Fads3 – Fatty acid desaturase 3, Mus musculus [Q9JJE7]

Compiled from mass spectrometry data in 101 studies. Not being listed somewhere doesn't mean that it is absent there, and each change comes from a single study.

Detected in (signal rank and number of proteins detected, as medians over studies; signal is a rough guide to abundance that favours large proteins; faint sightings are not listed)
- gonadal white adipocytes [rank 830 of 7600 (1 study)]
- visceral adipose tissue [rank 1300 of 6300 (2 studies, 960 to 1600)]
- subcutaneous adipose tissue [rank 1500 of 6200 (2 studies, 1100 to 1900)]
- AML12 cells [rank 1500 of 5600 (2 studies, 1400 to 1700)]
- C2C12 cells [rank 1700 of 7200 (1 study)]
- KPK cells [rank 1300 of 3700 (1 study)]
- lymph node fibroblastic reticular cells [rank 1200 of 2800 (1 study)]
- gonadal adipose tissue [rank 1900 of 6400 (1 study)]
- small cell lung cancer cells [rank 1800 of 5700 (1 study)]
- KP-1 cells [rank 1500 of 3600 (1 study)]
- epididymal white adipose tissue [rank 2000 of 6700 (2 studies, 1800 to 2200)]
- embryonic fibroblasts [rank 2000 of 6400 (21 studies, middle half 1600 to 3200)]
- NIH-3T3 cells [rank 2000 of 6800 (3 studies, 1600 to 2200)]
- MEF cells [rank 1800 of 5100 (1 study)]
- tenocytes [rank 2100 of 6200 (1 study)]
- Pfa1 embryonic fibroblasts [rank 1200 of 1900 (1 study)]
- primary myoblasts [rank 2000 of 5000 (2 studies, 1900 to 2100)]
- muscle stem cells [rank 2300 of 5900 (2 studies, 1800 to 2700)]
- LM3 cells [rank 2300 of 5800 (1 study)]
- kidney tubules [rank 2500 of 6600 (1 study)]
- mIMCD-3 cells [rank 2200 of 5100 (2 studies, 2100 to 2300)]
- C2C12 myotubes [rank 1900 of 3800 (3 studies, 920 to 2600)]
- subcutaneous white adipose tissue [rank 2500 of 6100 (3 studies, 2000 to 3800)]
- thoracic aorta [rank 3000 of 7900 (1 study)]
- Neuro-2a cells [rank 3000 of 7200 (2 studies)]
- cardiomyocytes [rank 2700 of 5500 (1 study)]
- colon epithelial cells [rank 2500 of 4700 (1 study)]
- spinal cord neural stem cells [rank 2700 of 5400 (1 study)]
- dorsal root ganglion [rank 3400 of 8800 (2 studies, 3000 to 3800)]
- fibroblasts [rank 3300 of 7900 (1 study)]
- pericytes [rank 2700 of 5000 (1 study)]
- kidney medullary cells [rank 2500 of 4200 (1 study)]
- lung fibroblasts [rank 3400 of 7100 (1 study)]
- nucleus pulposus [rank 2700 of 4300 (1 study)]
- pancreatic cancer cells [rank 3700 of 7100 (1 study)]
- podocytes [rank 3800 of 7400 (1 study)]
- brain endothelial cells [rank 3700 of 7200 (1 study)]
- glomeruli [rank 4600 of 9700 (1 study)]
- heart [rank 3800 of 6600 (2 studies, 3700 to 3900)]
- lung [rank 4200 of 7900 (7 studies, 3000 to 5700)]
- colon [rank 3500 of 5300 (2 studies, 1800 to 5200)]
- kidney glomerulus [rank 4600 of 8800 (1 study)]
- brown adipose tissue [rank 4000 of 6600 (2 studies, 3600 to 4400)]
- kidney [rank 4200 of 6800 (9 studies, middle half 4000 to 4400)]
- sciatic nerve [rank 4400 of 6700 (2 studies, 3900 to 4900)]
- NSC-34 cells [rank 4300 of 6300 (1 study)]
- hippocampal neurons [rank 4800 of 8000 (1 study)]
- stomach [rank 5000 of 7700 (3 studies, 3900 to 5100)]
- hepatoma cells [rank 5500 of 8600 (1 study)]
- brain [rank 5400 of 7800 (3 studies, 3700 to 7000)]
- primary neurons [rank 5800 of 9200 (1 study)]

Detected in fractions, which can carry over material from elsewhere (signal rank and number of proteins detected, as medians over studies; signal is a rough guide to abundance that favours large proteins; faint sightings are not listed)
- bone marrow, membranes [rank 1600 of 8900 (1 study)]
- C2C12 cells, cytoplasm [rank 1500 of 6900 (1 study)]
- small intestinal epithelial cells, membranes [rank 1600 of 6400 (1 study)]
- gonadal white adipocytes, culture medium [rank 2000 of 6900 (1 study)]

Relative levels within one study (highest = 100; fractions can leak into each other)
- kidney 100, brain 31, liver 22
- gonadal adipose tissue 100, subcutaneous white adipose tissue 60, lung 53, stomach 34, down to bone marrow 5

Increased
- inguinal white adipose tissue of adult male C57BL/6J mice | high-fat diet-induced obesity vs chow-fed control | 1.9× (n=5)
- Slc33a1 knockout KPK mouse lung cancer cells | Slc33a1 knockout with empty vector vs Slc33a1 cDNA add-back | 1.3× (n=3)
- liver of mice | liver-specific Lonp1 knockout vs wild type | 6.9× (n=3)
- mouse embryonic fibroblast (MEF) cells | osmotic stress (sucrose 450 mosm/L, 24 h) vs control medium, both mock transfected | 2.2× (n=5)
- mouse prostate cancer MPC3 cells | RNF185 shRNA knockdown vs empty pLKO vector control | 1.7× (n=3)
- NIH 3T3 mouse fibroblasts embedded in 3D collagen type I matrices | anoxia vs normoxia, both in soft collagen matrix | 4.9× (n=3)
- NIH 3T3 mouse fibroblasts embedded in 3D collagen type I matrices | anoxia vs normoxia, both in stiff collagen matrix | 5.1× (n=3)
- primary myoblasts isolated from mouse gastrocnemius muscle and expanded in culture | ERK inhibitor (24 h) vs DMSO | 2.4× (n=3)
- subcutaneous white adipose tissue of adult male C57BL/6 mice | high-fat diet vs control diet | 3.2× (n=6)
- subcutaneous white adipose tissue of adult male C57BL/6 mice | high-fat diet in low responders vs control diet | 2.5× (n=5)
- visceral white adipose tissue of adult male C57BL/6 mice | high-fat diet vs control diet | 1.5× (n=6)
- visceral white adipose tissue of adult male C57BL/6 mice | high-fat diet in low responders vs control diet | 2× (n=6)

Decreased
- brain of C57BL/6J mice | 4 weeks vs 1 week of age | 3.9× (n=9)
- C2C12 mouse myotubes | sorafenib vs DMSO | 3.3× (n=3)
- cultured dorsal root ganglion explants of adult wild-type mice | oxaliplatin (50 uM, 48 h) vs vehicle | 1.9× (n=4)
- mouse embryonic fibroblasts and early iPSC colonies during reprogramming with Yamanaka factors | day 3 vs day 0 of reprogramming, wild-type | 1.6× (n=3)
- epididymal visceral white adipose tissue of mice | 8 weeks high-fat diet vs 8 weeks regular chow | 2.5× (n=5)
- epididymal visceral white adipose tissue of mice | 4 weeks high-fat diet then 4 weeks chow vs 8 weeks regular chow | 4.4× (n=5)
- medium conditioned for 24 h by gonadal white adipose tissue adipocytes from high-fat-diet-fed mice | medium from Atg7 knockout adipocytes vs medium from wild type adipocytes, both on high-fat diet | 2.3× (n=4)
- cultured mouse keratinocytes co-cultured with dermal fibroblasts | Foxn1 overexpression vs GFP control, both in normoxia | 2×
- cultured mouse keratinocytes co-cultured with dermal fibroblasts | Foxn1 overexpression vs GFP control, both in hypoxia | 1.7×
- mouse MBEC4 brain microvascular endothelial cells | GCN2iB vs DMSO, in normal arginine medium | 1.8× (n=3)
- mouse MBEC4 brain microvascular endothelial cells | GCN2iB vs DMSO, in low arginine medium | 2× (n=3)
- NIH3T3 mouse fibroblast stable clones expressing human Erk1 | Erk1 R84H vs wild-type Erk1, day 3 | 1.9× (n=3)
- back skin of adult mice | imiquimod with vehicle gel vs vehicle gel only | 3.2× (n=6)

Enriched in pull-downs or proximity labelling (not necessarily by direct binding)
- anti-FLAG pull-downs from Atg7 knockout mouse embryonic fibroblasts | ATG7(1) pull-down vs empty vector pull-down | quantified only in ATG7(1) bait (n=3)

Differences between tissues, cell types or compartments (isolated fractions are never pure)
- Mus musculus | brain capillary fraction vs whole brain lysate | 2.2× higher (n=4)
- Mus musculus | dorsal spinal cord vs dorsal root ganglia | quantified only in DRG (n=6)
- Mus musculus | kidney vs brain | 3.2× higher (n=2)